GLYMA_12G146100 – UspA domain-containing protein in Glycine max [I1LSY9]

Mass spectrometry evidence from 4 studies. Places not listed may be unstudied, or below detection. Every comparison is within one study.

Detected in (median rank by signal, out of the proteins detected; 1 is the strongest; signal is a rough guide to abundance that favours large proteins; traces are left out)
- alternative protein food; #490 of 4300 (1 study)
- root; #810 of 5500 (1 study)
- tofu; #640 of 1300 (1 study)
- seed; #2000 of 3500 (1 study)